== Whole-cell proteome of untreated wild-type Enterococcus faecalis OG1RF [1-449 of 1349] ==

Enterococcus faecalis is a Gram-positive gut bacterium and a leading cause of hospital-acquired infections, partly because it is intrinsically tolerant of antibiotics that attack the cell wall. Untreated wild-type OG1RF cells were lysed and their total protein digested and measured by label-free mass spectrometry. They serve as the baseline in a study of IreK, a membrane PASTA-family serine/threonine kinase that helps the bacterium cope with cell wall stress.

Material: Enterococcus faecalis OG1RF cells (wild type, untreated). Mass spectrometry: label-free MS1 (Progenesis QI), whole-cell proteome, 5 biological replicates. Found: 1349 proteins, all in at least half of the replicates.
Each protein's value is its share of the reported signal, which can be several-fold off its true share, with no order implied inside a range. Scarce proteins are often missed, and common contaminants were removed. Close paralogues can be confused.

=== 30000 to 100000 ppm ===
elongation factor EF1A (AEA92834.1); glyceraldehyde-3-phosphate dehydrogenase (phosphorylating) (AEA94313.1).

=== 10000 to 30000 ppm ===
50S ribosomal protein L2 (AEA92841.1); 30S ribosomal protein S5 (AEA92855.1); 50S ribosomal protein L27 (AEA93392.1); pyruvate kinase (AEA93466.1); fructose-bisphosphate aldolase (AEA93632.1); NADH peroxidase (AEA93670.1); chaperone DnaK (AEA93765.1); DNA-binding protein HU (AEA93956.1); enolase (AEA94310.1); phosphoglycerate kinase (AEA94312.1); peroxiredoxin (AEA94790.1); 30S ribosomal protein S9 (AEA95173.1); DNA starvation/stationary phase protection protein Dps (AEA95175.1).

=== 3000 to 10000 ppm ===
30S ribosomal protein S6 (AEA92694.1); PTS family mannose porter, IIAB component (AEA92706.1); PTS family mannose/fructose/sorbose porter component IID (AEA92708.1); ABC superfamily ATP binding cassette transporter, binding protein (AEA92812.1); phosphoglycerate mutase (AEA92828.1); 30S ribosomal protein S7 (AEA92832.1); elongation factor G (AEA92833.1); 30S ribosomal protein S10 (AEA92837.1); 50S ribosomal protein L3 (AEA92838.1); ribosomal protein L4/L1 family protein (AEA92839.1); 50S ribosomal protein L23 (AEA92840.1); 30S ribosomal protein S19 (AEA92842.1); 30S ribosomal protein S3 (AEA92844.1).
50S ribosomal protein L29 (AEA92846.1); 50S ribosomal protein L14 (AEA92848.1); 50S ribosomal protein L5 (AEA92850.1); 30S ribosomal protein S8 (AEA92852.1); 50S ribosomal protein L6 (AEA92853.1); 50S ribosomal protein L30 (AEA92856.1); 50S ribosomal protein L15 (AEA92857.1); adenylate kinase (AEA92859.1); 50S ribosomal protein L36 (AEA92861.1); 30S ribosomal protein S13 (AEA92862.1); 30S ribosomal protein S11 (AEA92863.1); 3-oxoacyl-(acyl-carrier-protein) synthase II (AEA92913.1); glyoxalase (AEA93050.1).
PTS family porter, phosphocarrier protein HPR (AEA93134.1); PTS family porter, enzyme I (AEA93135.1); oligopeptide ABC superfamily ATP binding cassette transporter, binding protein (AEA93321.1); 6-phosphofructokinase (AEA93465.1); phosphogluconate dehydrogenase (decarboxylating) (AEA93469.1); 50S ribosomal protein L31 (AEA93635.1); glucose-6-phosphate isomerase (AEA93891.1); transketolase (AEA93987.1); NADH dehydrogenase (AEA93992.1); formate acetyltransferase (AEA94016.1); triose-phosphate isomerase (AEA94311.1); acetate kinase (AEA94331.1); ABC superfamily ATP binding cassette transporter, binding protein (AEA94366.1).
glutamate--ammonia ligase (AEA94388.1); ribosome recycling factor (AEA94517.1); elongation factor EF1B (AEA94519.1); 30S ribosomal protein S2 (AEA94520.1); 30S ribosomal protein S20 (AEA94561.1); chaperonin GroEL (AEA94693.1); ribosomal protein L7/L12 (AEA94767.1); 50S ribosomal protein L1 (AEA94769.1); 50S ribosomal protein L11 (AEA94770.1); thioredoxin-disulfide reductase (AEA94789.1); cold shock protein CspA (AEA94912.1); peptide ABC superfamily ATP binding cassette transporter, binding protein (AEA95053.1); 50S ribosomal protein L13 (AEA95174.1).
pheromone cAD1 lipoprotein (AEA95196.1); NADH dehydrogenase (AEA95197.1).

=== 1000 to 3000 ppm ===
DNA topoisomerase (ATP-hydrolyzing) subunit A (AEA92693.1); 30S ribosomal protein S18 (AEA92696.1); 50S ribosomal protein L9 (AEA92698.1); ABC superfamily ATP binding cassette transporter, ABC protein (AEA92703.1); glutamate--tRNA ligase (AEA92729.1); stress response regulator Gls24 (AEA92759.1); GMP synthase (glutamine-hydrolyzing) (AEA92802.1); ABC superfamily ATP binding cassette transporter, binding protein (AEA92811.1); phosphopentomutase (AEA92820.1); putative alcohol dehydrogenase (NADP(+)) (AEA92827.1); 30S ribosomal protein S12 (AEA92831.1); 50S ribosomal protein L22 (AEA92843.1); 50S ribosomal protein L16 (AEA92845.1); 30S ribosomal protein S17 (AEA92847.1); 50S ribosomal protein L24 (AEA92849.1); 50S ribosomal protein L18 (AEA92854.1); translation initiation factor IF-1 (AEA92860.1); DNA-directed RNA polymerase subunit alpha (AEA92864.1).
50S ribosomal protein L17 (AEA92865.1); L-lactate dehydrogenase (AEA92886.1); cell division protein FtsH (AEA92896.1); lysine--tRNA ligase (AEA92899.1); enoyl-[acyl-carrier-protein] reductase (NADH) (AEA92912.1); elongation factor P (AEA92917.1); pyroglutamyl-peptidase I (AEA92974.1); ribonucleotide-diphosphate reductase subunit alpha (AEA93043.1); aldo/keto reductase family protein (AEA93049.1); dipeptidase PepV (AEA93089.1); hypothetical protein OG1RF_10418 (AEA93105.1); peptidyl-prolyl cis-trans isomerase (AEA93110.1); trigger factor (AEA93139.1); glutamyl-tRNA(Gln) amidotransferase subunit A (AEA93149.1); glutamyl-tRNA(Gln) amidotransferase subunit B (AEA93150.1); methionine adenosyltransferase (AEA93204.1); aldehyde-alcohol dehydrogenase (AEA93314.1); ABC superfamily ATP binding cassette transporter, ABC protein (AEA93325.1).
translation initiation factor IF3 (AEA93328.1); 50S ribosomal protein L20 (AEA93330.1); phosphate acetyltransferase (AEA93363.1); 50S ribosomal protein L21 (AEA93390.1); cell division protein FtsA (AEA93416.1); cell division protein FtsZ (AEA93417.1); cell division protein DivIVA (AEA93422.1); isoleucine--tRNA ligase (AEA93423.1); 50S ribosomal protein L32 (AEA93468.1); universal stress protein (AEA93526.1); glutamine ABC superfamily ATP binding cassette transporter, binding protein (AEA93584.1); cell division initiation protein DivIVA (AEA93615.1); hypothetical protein OG1RF_10952 (AEA93639.1); S-ribosylhomocysteine lyase (AEA93641.1); co-chaperone GrpE (AEA93764.1); chaperone DnaJ (AEA93767.1); pyruvate dehydrogenase complex E1 component alpha subunit (AEA93828.1); pyruvate dehydrogenase complex E1 component beta subunit (AEA93829.1).
pyruvate dehydrogenase complex E2, dihydrolipoamide acetyltransferase (AEA93830.1); dihydrolipoyl dehydrogenase (AEA93831.1); cold shock protein CspA (AEA93842.1); alanine--tRNA ligase (AEA93854.1); M20 family tripeptide aminopeptidase (AEA93857.1); thioredoxin (AEA93880.1); 30S ribosomal protein S1 (AEA93954.1); hypothetical protein OG1RF_11278 (AEA93965.1); shikimate kinase (AEA93973.1); inorganic diphosphatase (AEA94014.1); signal recognition particle protein (AEA94098.1); orotidine-5'-phosphate decarboxylase (AEA94111.1); carbamoyl-phosphate synthase, large subunit (AEA94114.1); dihydroorotase (AEA94116.1); tyrosine--tRNA ligase (AEA94136.1); catabolite control protein A (AEA94140.1); general stress protein (AEA94142.1); 50S ribosomal protein L19 (AEA94251.1).
aspartate--tRNA ligase (AEA94319.1); ABC superfamily ATP binding cassette transporter, ABC protein (AEA94344.1); ABC superfamily ATP binding cassette transporter, ABC protein (AEA94364.1); D-fructose-6-phosphate amidotransferase (AEA94379.1); phosphoglucosamine mutase (AEA94383.1); dTDP glucose 4,6-dehydratase (AEA94419.1); aminopeptidase PepS (AEA94431.1); proline--tRNA ligase (AEA94505.1); 30S ribosomal protein S21 (AEA94535.1); bifunctional phosphoglucomutase/phosphomannomutase (AEA94543.1); GTP-binding protein TypA/BipA (AEA94579.1); uracil phosphoribosyltransferase (AEA94618.1); serine hydroxymethyltransferase (AEA94619.1); fumarate reductase (AEA94625.1); mannose-6-phosphate isomerase (AEA94655.1); glyoxalase (AEA94657.1); FMN-dependent NADH-azoreductase (AEA94666.1); ATP synthase F1 sector alpha subunit (AEA94675.1).
GNAT family acetyltransferase (AEA94684.1); hypothetical protein OG1RF_11998 (AEA94685.1); P-ATPase superfamily P-type ATPase cadmium transporter (AEA94686.1); chaperone GroES (AEA94694.1); oligoendopeptidase F (AEA94731.1); regulatory protein Spx (AEA94734.1); 50S ribosomal protein L10 (AEA94768.1); M42 family glutamyl aminopeptidase (AEA94795.1); protein of hypothetical function DUF970 (AEA94811.1); 50S ribosomal protein L33 (AEA94844.1); beta-ketoacyl-acyl-carrier-protein synthase II (AEA94870.1); 3-oxoacyl-[acyl-carrier-protein] reductase (AEA94871.1); malonyl-CoA-[acyl-carrier-protein] transacylase (AEA94872.1); acyl carrier protein (AEA94874.1); peptidylprolyl isomerase (AEA94886.1); hypothetical protein OG1RF_12204 (AEA94891.1); transcription elongation factor GreA (AEA94901.1); glutamyl aminopeptidase (AEA94996.1).
polyribonucleotide nucleotidyltransferase (AEA95021.1); 30S ribosomal protein S15 (AEA95022.1); 30S ribosomal protein S4 (AEA95027.1); ABC superfamily ATP binding cassette transporter, ABC protein (AEA95056.1); ABC superfamily ATP binding cassette transporter, ABC protein (AEA95057.1); DAK2 domain protein (AEA95061.1); 50S ribosomal protein L28 (AEA95067.1); large conductance mechanosensitive channel protein (AEA95107.1); phosphoribosyl pyrophosphate synthetase (AEA95118.1); recombination protein A (AEA95126.1); DNA-directed RNA polymerase subunit beta prime (AEA95179.1); DNA-directed RNA polymerase subunit beta (AEA95180.1); IMP dehydrogenase (AEA95225.1).

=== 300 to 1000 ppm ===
DNA-directed DNA polymerase III beta subunit (AEA92689.1); DNA topoisomerase (ATP-hydrolyzing) subunit B (AEA92692.1); adenylosuccinate synthase (AEA92700.1); glutamate-5-semialdehyde dehydrogenase (AEA92723.1); dUTP diphosphatase (AEA92725.1); cysteine--tRNA ligase (AEA92731.1); UDP-N-acetylglucosamine diphosphorylase (AEA92742.1); oligopeptide ABC superfamily ATP binding cassette transporter, binding protein (AEA92744.1); ornithine carbamoyltransferase (AEA92787.1).
carbamate kinase (AEA92788.1); deoxyribose-phosphate aldolase (AEA92809.1); ABC superfamily ATP binding cassette transporter, ABC protein (AEA92813.1); purine-nucleoside phosphorylase (AEA92821.1); S1 RNA-binding domain protein (AEA92893.1); hypoxanthine phosphoribosyltransferase (AEA92895.1); dihydroorotate oxidase (AEA92915.1); cystathionine gamma-synthase (AEA92920.1); aminopeptidase C (AEA92932.1).
septation ring formation regulator EzrA (AEA92944.1); amidohydrolase (AEA92953.1); naphthoate synthase (AEA93017.1); AMP-binding family protein (AEA93024.1); organic hydroperoxide resistance protein (AEA93025.1); superoxide dismutase (AEA93035.1); glucosamine-6-phosphate deaminase (AEA93038.1); tyrosine--tRNA ligase (AEA93053.1); M3 family peptidase (AEA93079.1).
HIT family protein (AEA93112.1); PTS family fructose porter, IIABC component (AEA93141.1); glutamyl-tRNA(Gln) amidotransferase subunit C (AEA93148.1); ABC superfamily ATP binding cassette transporter, ABC protein (AEA93182.1); amino acid ABC superfamily ATP binding cassette transporter, binding/permease protein (AEA93183.1); thioredoxin superfamily protein (AEA93191.1); ATP-dependent Clp protease proteolytic subunit (AEA93192.1); leucine--tRNA ligase (AEA93221.1); 50S ribosomal protein L25 (AEA93239.1).
D-alanine--D-alanine ligase (AEA93261.1); ATP-dependent RNA helicase DeaD (AEA93263.1); holo-[acyl-carrier-protein] synthase (AEA93265.1); glycine/betaine/carnitine/choline ABC superfamily ATP binding cassette transporter, binding protein (AEA93280.1); glycine betaine/L-proline ABC superfamily ATP binding cassette transporter, ABC protein (AEA93282.1); tRNA-guanine transglycosylase (AEA93311.1); preprotein translocase, YajC subunit (AEA93312.1); oligopeptide ABC superfamily ATP binding cassette transporter, membrane protein (AEA93323.1); oligopeptide ABC superfamily ATP binding cassette transporter, membrane protein (AEA93324.1).
ABC superfamily ATP binding cassette transporter, ABC protein (AEA93326.1); methionine--tRNA ligase (AEA93344.1); xaa-Pro dipeptidase (AEA93395.1); alkaline shock protein (AEA93397.1); glucose-6-phosphate 1-dehydrogenase (AEA93424.1); response regulator (AEA93470.1); UDP-glucose 4-epimerase (AEA93537.1); phenylalanyl-tRNA synthetase beta subunit (AEA93581.1); ABC superfamily ATP binding cassette transporter, ABC protein (AEA93585.1).
ribonuclease PH/Ham1 protein (AEA93587.1); 2,3,4,5-tetrahydropyridine-2,6-dicarboxylate N-acetyltransferase (AEA93598.1); 2,5-diketo-D-gluconate reductase (AEA93602.1); cof family protein (AEA93606.1); CTP synthase (AEA93611.1); penicillin-binding protein 1A (AEA93612.1); site-specific DNA-methyltransferase (AEA93616.1); putative carboxypeptidase Taq (AEA93617.1); N-(5'phosphoribosyl)anthranilate isomerase (AEA93630.1).
transcription termination factor Rho (AEA93634.1); aspartate-semialdehyde dehydrogenase (AEA93642.1); dihydrodipicolinate synthase (AEA93643.1); metallo-beta-lactamase superfamily protein (AEA93644.1); DegV family protein (AEA93650.1); response regulator (AEA93652.1); protein of hypothetical function DUF965 (AEA93661.1); cro/CI family TPR domain transcriptional regulator (AEA93664.1); hypothetical protein OG1RF_11017 (AEA93704.1).
cytosolic protein YlxR (AEA93728.1); translation initiation factor IF2 (AEA93730.1); ribosome-binding factor A (AEA93731.1); aspartate aminotransferase (AEA93772.1); N-acetylglucosamine-6-phosphate deacetylase (AEA93775.1); SPFH domain/band 7 family protein (AEA93781.1); virulence factor EsxA (AEA93787.1); pheromone cAM373 lipoprotein (AEA93817.1); alkylphosphonate uptake protein (AEA93849.1).
DEAD/DEAH box family ATP-dependent RNA helicase (AEA93852.1); DNA mismatch repair protein MutS (AEA93879.1); glutamate dehydrogenase (AEA93890.1); ATP synthase F1 sector alpha subunit (AEA93900.1); proton (H+) or sodium (Na+) translocating V-type ATPase (V-ATPase), subunit B (AEA93901.1); E1-E2 family cation-transporting ATPase (AEA93927.1); RNA polymerase sigma factor rpoD (AEA93929.1); glyceraldehyde-3-phosphate dehydrogenase (AEA93933.1); obg family GTPase CgtA (AEA93934.1).
LysM domain protein (AEA93952.1); phospho-2-dehydro-3-deoxyheptonate aldolase (AEA93968.1); chorismate synthase (AEA93970.1); thymidylate synthase (AEA93982.1); cysteine synthase (AEA93990.1); fur family transcriptional regulator (AEA93991.1); putative lipoprotein (AEA94000.1); CoA-binding domain protein (AEA94019.1); aldose epimerase (AEA94043.1).
GTP-sensing transcriptional pleiotropic repressor CodY (AEA94044.1); ATP-dependent hsl protease ATP-binding subunit HslU (AEA94045.1); tRNA:M(5)U-54 methyltransferase (AEA94048.1); DegV family protein (AEA94084.1); adenine phosphoribosyltransferase (AEA94087.1); hypothetical protein OG1RF_11402 (AEA94089.1); 30S ribosomal protein S16 (AEA94094.1); NADPH-dependent FMN reductase domain protein (AEA94096.1); carbamoyl-phosphate synthase, small subunit (AEA94115.1).
aspartate carbamoyltransferase, catalytic subunit (AEA94117.1); formate--tetrahydrofolate ligase (AEA94123.1); hypothetical protein OG1RF_11444 (AEA94131.1); deoxyribonuclease IV (phage-T(4)-induced) (AEA94132.1); xaa-Pro dipeptidase (AEA94141.1); methyl-accepting chemotaxis family protein (AEA94143.1); UTP--glucose-1-phosphate uridylyltransferase (AEA94144.1); hypothetical protein OG1RF_11464 (AEA94151.1); phosphate transport system regulatory protein PhoU (AEA94152.1).
phosphate ABC superfamily ATP binding cassette transporter, binding protein (AEA94157.1); preprotein translocase subunit SecA (AEA94163.1); ribosomal subunit interface protein (AEA94164.1); branched-chain-amino-acid transaminase (AEA94191.1); UDP-N-acetylmuramate--L-alanine ligase (AEA94260.1); ATP-dependent Clp protease ATP-binding subunit (AEA94268.1); 6-phosphogluconolactonase (AEA94269.1); hypothetical protein OG1RF_11600 (AEA94287.1); DNA (cytosine-5-)-methyltransferase (AEA94309.1).
histidine--tRNA ligase (AEA94320.1); RsmE family RNA methyltransferase (AEA94324.1); universal stress protein (AEA94330.1); NADH dehydrogenase (AEA94347.1); regulatory protein GlnR (AEA94389.1); NAD-dependent epimerase/dehydratase (AEA94394.1); dTDP-4-dehydrorhamnose reductase (AEA94418.1); dTDP-4-dehydrorhamnose 3,5-epimerase (AEA94420.1); glucose-1-phosphate thymidylyltransferase (AEA94421.1).
M24 family methionyl aminopeptidase (AEA94427.1); GTP-binding protein LepA (AEA94477.1); asparagine--tRNA ligase (AEA94492.1); ABC superfamily ATP binding cassette transporter, membrane protein (AEA94512.1); UMP kinase (AEA94518.1); Oxa1 family cytochrome oxidase biogenesis protein (AEA94524.1); glycyl-tRNA synthetase beta subunit (AEA94526.1); glycyl-tRNA synthetase alpha subunit (AEA94527.1); GatB/Yqey family protein (AEA94534.1).
threonine synthase (AEA94539.1); pyruvate carboxylase (AEA94575.1); arginine--tRNA ligase (AEA94589.1); ABC superfamily ATP binding cassette transporter, binding protein (AEA94603.1); glycine cleavage system H protein (AEA94606.1); peptide chain release factor RF1 (AEA94622.1); PTS family glucitol/sorbitol porter component IIA (AEA94668.1); ATP synthase F1 sector epsilon subunit (AEA94672.1); ATP synthase F1 sector beta subunit (AEA94673.1).
ATP synthase F0 sector subunit B (AEA94677.1); NAD(+) synthase (AEA94687.1); diacylglycerol kinase catalytic domain protein (AEA94703.1); MTA/SAH nucleosidase (AEA94750.1); tellurite resistance protein (AEA94754.1); transcription termination/antitermination factor NusG (AEA94779.1); CBS domain protein (AEA94782.1); lipoate-protein ligase (AEA94792.1); D-alanine--D-alanyl carrier protein ligase subunit 1 (AEA94799.1).
anaerobic ribonucleoside-triphosphate reductase large subunit (AEA94802.1); hypothetical protein OG1RF_12139 (AEA94826.1); glucokinase (AEA94834.1); glucose-1-phosphate adenylyltransferase (AEA94856.1); ribosome biogenesis GTPase YqeH (AEA94863.1); acetyl-coA carboxylase carboxyl transferase subunit alpha (AEA94865.1); acetyl-CoA carboxylase subunit A (AEA94867.1); acetyl-CoA carboxylase biotin carboxyl carrier subunit (AEA94869.1); hypothetical protein OG1RF_12190 (AEA94877.1).
2-hydroxy-3-oxopropionate reductase (AEA94878.1); D-isomer specific 2-hydroxyacid dehydrogenase (AEA94888.1); ABC superfamily ATP binding cassette transporter, substrate-binding protein (AEA94890.1); aminodeoxychorismate lyase (AEA94902.1); ABC superfamily ATP binding cassette transporter, ABC/membrane protein (AEA94908.1); metallo-beta-lactamase superfamily protein (AEA94911.1); valine--tRNA ligase (AEA94918.1); thiol peroxidase (AEA94919.1); thiamine biosynthesis/tRNA modification protein ThiI (AEA94921.1).
tRNA binding domain protein (AEA94993.1); peptide ABC superfamily ATP binding cassette transporter, binding protein (AEA94998.1); RpiR family phosphosugar-binding transcriptional regulator (AEA95007.1); rod shape-determining protein MreC (AEA95020.1); peptide deformylase (AEA95023.1); DNA-directed RNA polymerase subunit omega (AEA95077.1); 2',3'-cyclic-nucleotide 2'-phosphodiesterase (AEA95125.1); succinyl-diaminopimelate desuccinylase (AEA95133.1); dihydrouridine synthase (AEA95160.1).
glutathione-disulfide reductase (AEA95206.1); response regulator (AEA95222.1); serine--tRNA ligase (AEA95224.1); GTP-binding protein YchF (AEA95228.1); 3-phosphoshikimate 1-carboxyvinyltransferase (aroA); Dihydroorotate dehydrogenase B (NAD(+)), catalytic subunit (pyrDB); Orotate phosphoribosyltransferase (pyrE); Dihydroorotate dehydrogenase B (NAD(+)), electron transfer subunit (pyrK); Bifunctional protein pyrR (pyrR).

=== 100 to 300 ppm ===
PTS family mannose/fructose/sorbose porter component IIC (AEA92707.1); purine operon repressor (AEA92741.1); stress response regulator Gls24 (AEA92758.1); ribosomal protein S14p/S29e (AEA92851.1); maltose O-acetyltransferase (AEA92882.1); aspartate kinase (AEA92942.1); ribonucleotide-diphosphate reductase subunit beta (AEA93042.1); hypothetical protein OG1RF_10370 (AEA93057.1); phosphatidylglycerophosphatase A (AEA93059.1); CMP-binding-factor 1 (AEA93109.1); aldo/keto reductase 2 family oxidoreductase (AEA93292.1); transcription antitermination factor NusB (AEA93398.1); signal peptidase I LepB (AEA93576.1); hypothetical protein OG1RF_10922 (AEA93609.1); response regulator (AEA93716.1).
transcription termination factor NusA (AEA93727.1); thioredoxin-disulfide reductase (AEA93815.1); hydroxymethylglutaryl-CoA synthase (AEA93838.1); DHH family protein (AEA93848.1); protein of hypothetical function DUF34 (AEA93856.1); S1 RNA binding domain protein (AEA93931.1); ribosomal large subunit pseudouridine synthase B (AEA93946.1); ribosome-associated GTPase EngA (AEA93955.1); repressor lexA (AEA93985.1); pyruvate formate-lyase activating enzyme (AEA94015.1); DNA topoisomerase (ATP-hydrolyzing) subunit A (AEA94017.1); DNA topoisomerase TopA (AEA94049.1); peptide-methionine-(S)-S-oxide reductase (AEA94081.1); aminotransferase (AEA94104.1); penicillin-binding protein 1B (AEA94137.1).
glycerol-3-phosphate dehydrogenase (NAD(P)(+)) (AEA94145.1); putative calcium-transporting ATPase (AEA94289.1); FemAB family peptidoglycan biosynthesis protein (AEA94378.1); flavodoxin (AEA94428.1); hypothetical protein OG1RF_11749 (AEA94436.1); ABC superfamily ATP binding cassette transporter, ABC protein (AEA94516.1); hypothetical protein OG1RF_11908 (AEA94595.1); UDP-N-acetylglucosamine 1-carboxyvinyltransferase (AEA94670.1); nicotinate phosphoribosyltransferase (AEA94688.1); phosphopantothenoylcysteine decarboxylase (AEA94715.1); exodeoxyribonuclease III (AEA94786.1); rhodanese family protein (AEA94833.1); penicillin-binding protein 2B (AEA94845.1); beta-ketoacyl-acyl-carrier-protein synthase III (AEA94875.1); putative cystathionine beta-lyase (AEA94884.1).
serine protease HtrA (AEA94992.1); oligopeptide ABC superfamily ATP binding cassette transporter, binding protein (AEA95037.1); cell division protein FtsY (AEA95049.1); fatty acid/phospholipid synthesis protein PlsX (AEA95059.1); Gls24 family general stress protein (AEA95062.1); ribulose-phosphate 3-epimerase (AEA95069.1); non-specific serine/threonine protein kinase (AEA95071.1); serine/threonine protein phosphatase 1 (AEA95072.1); methionyl-tRNA formyltransferase (AEA95074.1); hypothetical protein OG1RF_12441 (AEA95128.1); ABC superfamily ATP binding cassette transporter, binding protein (AEA95151.1); thiamine biosynthesis lipoprotein (AEA95195.1); ATPase/chaperone ClpC, probable specificity factor for ClpP protease (AEA95217.1); sporulation initiation inhibitor protein Soj (AEA95231.1); 16S rRNA methyltransferase GidB (AEA95232.1).
3-dehydroquinate synthase (aroB).

Glycolytic enzymes lead the list, including glyceraldehyde-3-phosphate dehydrogenase, phosphoglycerate kinase, enolase, aldolase and pyruvate kinase, together with elongation factors and many ribosomal proteins. This fits a fermentative lactic acid bacterium that relies on glycolysis for energy. Oxidative stress defences such as peroxiredoxin, NADH peroxidase and the DNA-protecting protein Dps also rank high, as do substrate-binding lipoproteins of peptide ABC transporters and the pheromone cAD1 lipoprotein.